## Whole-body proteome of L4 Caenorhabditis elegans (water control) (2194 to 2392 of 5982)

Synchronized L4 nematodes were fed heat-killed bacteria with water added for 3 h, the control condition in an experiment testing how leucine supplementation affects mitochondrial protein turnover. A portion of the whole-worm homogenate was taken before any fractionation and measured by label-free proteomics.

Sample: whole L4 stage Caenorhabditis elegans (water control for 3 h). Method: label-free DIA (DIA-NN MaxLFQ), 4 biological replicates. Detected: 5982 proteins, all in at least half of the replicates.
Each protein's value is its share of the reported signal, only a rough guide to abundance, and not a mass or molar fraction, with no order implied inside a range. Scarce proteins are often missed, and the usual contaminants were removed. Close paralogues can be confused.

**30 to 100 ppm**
{"gene_or_accession": "ajm-1", "protein": "Apical junction molecule ajm-1"}
{"gene_or_accession": "akt-1", "protein": "Serine/threonine-protein kinase akt-1"}
{"gene_or_accession": "ama-1", "protein": "DNA-directed RNA polymerase II subunit RPB1"}
{"gene_or_accession": "bub-3", "protein": "Mitotic checkpoint protein bub-3"}
{"gene_or_accession": "C01B10.3", "protein": ""}
{"gene_or_accession": "C01F1.1", "protein": "Transcription initiation factor IIF subunit alpha"}
{"gene_or_accession": "C01F6.8b", "protein": "Methylosome subunit pICln"}
{"gene_or_accession": "C01G8.6", "protein": ""}
{"gene_or_accession": "C05D9.1", "protein": "PX domain-containing protein"}
{"gene_or_accession": "C06G1.4", "protein": ""}
{"gene_or_accession": "C06H2.3a", "protein": "Glucosamine 6-phosphate N-acetyltransferase"}
{"gene_or_accession": "C08B11.9", "protein": "Uncharacterized protein C08B11.9"}
{"gene_or_accession": "C09G9.2a", "protein": ""}
{"gene_or_accession": "C12C8.2a", "protein": "Cystathionine gamma-lyase"}
{"gene_or_accession": "C13C4.5", "protein": "MFS domain-containing protein"}
{"gene_or_accession": "C13G3.3c", "protein": "Serine\\/threonine protein phosphatase 2A regulatory subunit"}
{"gene_or_accession": "C14B1.10", "protein": "Alkylated DNA repair protein alkB homolog 8"}
{"gene_or_accession": "C14C11.3", "protein": "Beta-N-acetylhexosaminidase"}
{"gene_or_accession": "C15C8.4", "protein": "Alpha-2-MRAP_C domain-containing protein"}
{"gene_or_accession": "C15F1.2", "protein": ""}
{"gene_or_accession": "C26B9.3", "protein": ""}
{"gene_or_accession": "C26C6.9", "protein": "GOLD domain-containing protein"}
{"gene_or_accession": "C32E8.9", "protein": ""}
{"gene_or_accession": "C39E9.14a", "protein": "Dynein light intermediate chain"}
{"gene_or_accession": "C44C1.2", "protein": "GH18 domain-containing protein"}
{"gene_or_accession": "C49H3.5a", "protein": ""}
{"gene_or_accession": "C50D2.9", "protein": "PKS_AT domain-containing protein"}
{"gene_or_accession": "C50F2.3", "protein": ""}
{"gene_or_accession": "C50F7.10", "protein": ""}
{"gene_or_accession": "C51E3.9a", "protein": ""}
{"gene_or_accession": "C55A6.3", "protein": ""}
{"gene_or_accession": "C55A6.4", "protein": ""}
{"gene_or_accession": "C56C10.3", "protein": ""}
{"gene_or_accession": "chp-1", "protein": "Cysteine and histidine-rich domain-containing protein 1"}
{"gene_or_accession": "chtb-1", "protein": "Chitin binding domain (ChtBD2) containing chtb-1"}
{"gene_or_accession": "cni-1", "protein": "Protein cornichon homolog 1"}
{"gene_or_accession": "csn-3", "protein": "COP9 signalosome complex subunit 3"}
{"gene_or_accession": "csn-5", "protein": "COP9 signalosome complex subunit 5"}
{"gene_or_accession": "cul-1", "protein": "Cullin-1"}
{"gene_or_accession": "cul-2", "protein": "Cullin-2"}
{"gene_or_accession": "dpy-13", "protein": "Cuticle collagen dpy-13"}
{"gene_or_accession": "E01G4.4a", "protein": ""}
{"gene_or_accession": "F01F1.2", "protein": "COX assembly mitochondrial protein"}
{"gene_or_accession": "F01F1.7", "protein": "RNA helicase"}
{"gene_or_accession": "F08F3.7", "protein": "Cytochrome P450 family"}
{"gene_or_accession": "F09D12.1", "protein": "Ground-like domain-containing protein"}
{"gene_or_accession": "F10E7.6", "protein": ""}
{"gene_or_accession": "F11G11.5", "protein": "Brain protein I3"}
{"gene_or_accession": "F17C11.8", "protein": "Vacuolar protein-sorting-associated protein 36"}
{"gene_or_accession": "F19B6.1a", "protein": "Uridine kinase"}
{"gene_or_accession": "F21D5.1", "protein": "Phosphoacetylglucosamine mutase"}
{"gene_or_accession": "F22F7.5a", "protein": "Choline kinase B4"}
{"gene_or_accession": "F23B2.12", "protein": ""}
{"gene_or_accession": "F25H5.6", "protein": ""}
{"gene_or_accession": "F26F4.1", "protein": ""}
{"gene_or_accession": "F26G1.5", "protein": "DB domain-containing protein"}
{"gene_or_accession": "F27C1.6", "protein": ""}
{"gene_or_accession": "F28B3.10", "protein": ""}
{"gene_or_accession": "F28D9.4", "protein": "Transmembrane protein 242"}
{"gene_or_accession": "F35B12.2", "protein": ""}
{"gene_or_accession": "F39B2.3", "protein": "PKS_ER domain-containing protein"}
{"gene_or_accession": "F40F8.9", "protein": "U6 snRNA-associated Sm-like protein LSm1"}
{"gene_or_accession": "F42A10.6", "protein": ""}
{"gene_or_accession": "F42C5.10", "protein": ""}
{"gene_or_accession": "F42H10.3b", "protein": "LIM and SH3 domain protein F42H10.3"}
{"gene_or_accession": "F43D2.6", "protein": ""}
{"gene_or_accession": "F44E5.4", "protein": ""}
{"gene_or_accession": "F44G3.2", "protein": "Arginine kinase"}
{"gene_or_accession": "F45G2.2a", "protein": "Myosin motor domain-containing protein"}
{"gene_or_accession": "F52E1.13c", "protein": "LysM domain-containing protein"}
{"gene_or_accession": "F54A3.2", "protein": ""}
{"gene_or_accession": "F54C9.2", "protein": "Heat shock 70 kDa protein 13"}
{"gene_or_accession": "F55A12.7", "protein": "MHD domain-containing protein"}
{"gene_or_accession": "F58B3.4", "protein": "NUC153 domain-containing protein"}
{"gene_or_accession": "F58B4.5", "protein": "CHK domain-containing protein"}
{"gene_or_accession": "F58H1.1", "protein": "Alpha-mannosidase"}
{"gene_or_accession": "fzo-1", "protein": "Transmembrane GTPase fzo-1"}
{"gene_or_accession": "ger-1", "protein": "GDP-L-fucose synthase"}
{"gene_or_accession": "glb-1", "protein": "Globin-like protein"}
{"gene_or_accession": "gly-3", "protein": "Polypeptide N-acetylgalactosaminyltransferase 3"}
{"gene_or_accession": "gly-7", "protein": "Probable N-acetylgalactosaminyltransferase 7"}
{"gene_or_accession": "gpb-2", "protein": "Guanine nucleotide-binding protein subunit beta-2"}
{"gene_or_accession": "H06H21.8b", "protein": "CHK domain-containing protein"}
{"gene_or_accession": "H13N06.4a", "protein": "Sulfite oxidase"}
{"gene_or_accession": "H14E04.2a", "protein": ""}
{"gene_or_accession": "H42K12.3", "protein": ""}
{"gene_or_accession": "hex-1", "protein": "Beta-hexosaminidase A"}
{"gene_or_accession": "hil-2", "protein": "Histone H1.2"}
{"gene_or_accession": "hint-1", "protein": "Histidine triad nucleotide-binding protein 1"}
{"gene_or_accession": "hoe-1", "protein": "Zinc phosphodiesterase ELAC protein 2 homolog"}
{"gene_or_accession": "K01A11.2", "protein": ""}
{"gene_or_accession": "K01C8.6", "protein": ""}
{"gene_or_accession": "K07F5.13a", "protein": "Nup54 domain-containing protein"}
{"gene_or_accession": "K10C3.5a", "protein": "Tr-type G domain-containing protein"}
{"gene_or_accession": "K11C4.3c", "protein": "Spectrin beta chain"}
{"gene_or_accession": "let-413", "protein": "Protein Scribble homolog let-413"}
{"gene_or_accession": "let-653", "protein": "Protein let-653"}
{"gene_or_accession": "M01D7.2a", "protein": "Secretory carrier-associated membrane protein"}
{"gene_or_accession": "M88.2", "protein": ""}
{"gene_or_accession": "M88.5a", "protein": ""}
{"gene_or_accession": "mac-1", "protein": "Protein mac-1"}
{"gene_or_accession": "mlt-10", "protein": "Molting protein mlt-10"}
{"gene_or_accession": "mpc-1", "protein": "Probable mitochondrial pyruvate carrier 1"}
{"gene_or_accession": "mrps-24", "protein": "Small ribosomal subunit protein uS3m"}
{"gene_or_accession": "msi-1", "protein": "RNA-binding protein Musashi homolog 1"}
{"gene_or_accession": "nas-11", "protein": "Zinc metalloproteinase nas-11"}
{"gene_or_accession": "nduo-5", "protein": "NADH-ubiquinone oxidoreductase chain 5"}
{"gene_or_accession": "nol-16", "protein": "Nucleolar protein 16"}
{"gene_or_accession": "pfd-4", "protein": "Probable prefoldin subunit 4"}
{"gene_or_accession": "pgp-3", "protein": "Multidrug resistance protein pgp-3"}
{"gene_or_accession": "pph-5", "protein": "Serine/threonine-protein phosphatase 5"}
{"gene_or_accession": "R05D8.8", "protein": ""}
{"gene_or_accession": "R07B7.11", "protein": "Alpha-galactosidase"}
{"gene_or_accession": "R07E5.3", "protein": ""}
{"gene_or_accession": "R09A8.3", "protein": "BTB domain-containing protein"}
{"gene_or_accession": "R10H10.1", "protein": "NFU1 iron-sulfur cluster scaffold homolog, mitochondrial"}
{"gene_or_accession": "R151.10", "protein": ""}
{"gene_or_accession": "R166.2", "protein": ""}
{"gene_or_accession": "rad-8", "protein": "Reticulon-4-interacting protein 1, mitochondrial"}
{"gene_or_accession": "rae-1", "protein": "mRNA export factor rae-1"}
{"gene_or_accession": "rol-6", "protein": "Cuticle collagen rol-6"}
{"gene_or_accession": "rpb-5", "protein": "DNA-directed RNA polymerases I, II, and III subunit RPABC1"}
{"gene_or_accession": "sec-16A.1", "protein": "Protein transport protein sec-16A.1"}
{"gene_or_accession": "selt-1.1", "protein": "Thioredoxin reductase-like selenoprotein T homolog selt-1.1"}
{"gene_or_accession": "smc-3", "protein": "Structural maintenance of chromosomes protein 3"}
{"gene_or_accession": "spd-5", "protein": "Spindle-defective protein 5"}
{"gene_or_accession": "sphk-1", "protein": "Sphingosine kinase 1"}
{"gene_or_accession": "T03D8.6a", "protein": ""}
{"gene_or_accession": "T03G6.1", "protein": "Acetyltransf_18 domain-containing protein"}
{"gene_or_accession": "T05H4.10", "protein": "NopRA1 domain-containing protein"}
{"gene_or_accession": "T06E6.1", "protein": ""}
{"gene_or_accession": "T07D3.9a", "protein": ""}
{"gene_or_accession": "T10E10.2", "protein": "Col_cuticle_N domain-containing protein"}
{"gene_or_accession": "T10G3.3", "protein": ""}
{"gene_or_accession": "T13H5.8", "protein": "Cleft lip and palate transmembrane protein 1-like protein"}
{"gene_or_accession": "T14B4.2", "protein": ""}
{"gene_or_accession": "T19C3.2", "protein": "Uncharacterized protein T19C3.2"}
{"gene_or_accession": "T20G5.9", "protein": "Partner of Y14 and mago"}
{"gene_or_accession": "T23F2.1", "protein": "Alpha-1,3\\/1,6-mannosyltransferase ALG2"}
{"gene_or_accession": "T27A10.7", "protein": ""}
{"gene_or_accession": "T28C6.7a", "protein": ""}
{"gene_or_accession": "tlk-1", "protein": "Serine/threonine-protein kinase tousled-like 1"}
{"gene_or_accession": "tofu-6", "protein": "Embryonic developmental protein tofu-6"}
{"gene_or_accession": "trd-1", "protein": "Tetratricopeptide repeat-containing protein trd-1"}
{"gene_or_accession": "trxr-1", "protein": "Thioredoxin reductase 1"}
{"gene_or_accession": "txdc-9", "protein": "Thioredoxin domain-containing protein 9"}
{"gene_or_accession": "ufd-2", "protein": "Ubiquitin conjugation factor E4 ufd-2"}
{"gene_or_accession": "unc-11", "protein": "Phosphatidylinositol-binding clathrin assembly protein unc-11"}
{"gene_or_accession": "unc-33", "protein": "Protein unc-33"}
{"gene_or_accession": "unc-57", "protein": "Endophilin-A homolog"}
{"gene_or_accession": "W04E12.8", "protein": ""}
{"gene_or_accession": "W08A12.1c", "protein": "AAA_28 domain-containing protein"}
{"gene_or_accession": "wdr-5.1", "protein": "WD repeat-containing protein wdr-5.1"}
{"gene_or_accession": "xrn-2", "protein": "5'-3' exoribonuclease 2 homolog"}
{"gene_or_accession": "Y105E8A.9", "protein": "AP-1 complex subunit gamma"}
{"gene_or_accession": "Y106G6H.14", "protein": "SH3 domain-containing protein"}
{"gene_or_accession": "Y10G11A.1a", "protein": "5'-nucleotidase"}
{"gene_or_accession": "Y110A7A.16", "protein": "Elongator complex protein 1"}
{"gene_or_accession": "Y111B2A.20a", "protein": ""}
{"gene_or_accession": "Y113G7A.4a", "protein": ""}
{"gene_or_accession": "Y116A8C.30a", "protein": ""}
{"gene_or_accession": "Y116A8C.32a", "protein": "Branchpoint-bridging protein"}
{"gene_or_accession": "Y11D7A.5", "protein": ""}
{"gene_or_accession": "Y37E11B.5", "protein": "tRNA-dihydrouridine(47) synthase"}
{"gene_or_accession": "Y39A1A.6", "protein": "39S ribosomal protein L22, mitochondrial"}
{"gene_or_accession": "Y44E3A.4", "protein": ""}
{"gene_or_accession": "Y46G5A.13", "protein": ""}
{"gene_or_accession": "Y47G6A.19a", "protein": "ShKT domain-containing protein"}
{"gene_or_accession": "Y48A6B.13m", "protein": ""}
{"gene_or_accession": "Y48C3A.3", "protein": ""}
{"gene_or_accession": "Y49E10.20", "protein": ""}
{"gene_or_accession": "Y51H7C.11", "protein": "Nucleolar protein 6"}
{"gene_or_accession": "Y53C12B.1", "protein": "Utp13 domain-containing protein"}
{"gene_or_accession": "Y54E10BR.6", "protein": "DNA-directed RNA polymerase II subunit RPB7"}
{"gene_or_accession": "Y54E5A.4", "protein": ""}
{"gene_or_accession": "Y54G11A.8a", "protein": ""}
{"gene_or_accession": "Y55F3AM.4a", "protein": "Autophagy_act_C domain-containing protein"}
{"gene_or_accession": "Y55F3AM.9a", "protein": "Ubiquitin carboxyl-terminal hydrolase"}
{"gene_or_accession": "Y56A3A.1a", "protein": "NOT2_3_5 domain-containing protein"}
{"gene_or_accession": "Y56A3A.7a", "protein": ""}
{"gene_or_accession": "Y57G11C.11a", "protein": "Ubiquinone biosynthesis O-methyltransferase, mitochondrial"}
{"gene_or_accession": "Y59E9AL.7", "protein": "t-SNARE coiled-coil homology domain-containing protein"}
{"gene_or_accession": "Y60A3A.18", "protein": "Skp1-related protein"}
{"gene_or_accession": "Y62E10A.5a", "protein": "Methylated-DNA--protein-cysteine methyltransferase"}
{"gene_or_accession": "Y71D11A.1a", "protein": ""}
{"gene_or_accession": "Y71H2AM.1", "protein": "Probable tRNA N6-adenosine threonylcarbamoyltransferase"}
{"gene_or_accession": "Y73B6BL.33a", "protein": "RRM domain-containing protein"}
{"gene_or_accession": "Y75B8A.7", "protein": "U3 small nucleolar ribonucleoprotein protein MPP10"}
{"gene_or_accession": "Y82E9BR.16a", "protein": "MFS domain-containing protein"}
{"gene_or_accession": "Y82E9BR.18", "protein": ""}
{"gene_or_accession": "Y92H12BR.2", "protein": ""}
{"gene_or_accession": "Y94H6A.5a", "protein": "ATP-dependent RNA helicase"}
{"gene_or_accession": "ymel-1", "protein": "ATP-dependent zinc metalloprotease YME1 homolog"}
{"gene_or_accession": "ZC518.3a", "protein": "Poly(A)-specific ribonuclease"}
{"gene_or_accession": "ZK1010.2", "protein": "DUF155 domain-containing protein"}
{"gene_or_accession": "ZK1098.11", "protein": "Protein NATD1"}
{"gene_or_accession": "ZK1128.8a", "protein": "Vacuolar protein sorting-associated protein 29"}
{"gene_or_accession": "ZK792.5", "protein": ""}
{"gene_or_accession": "ZK795.3", "protein": "Brix domain-containing protein ZK795.3"}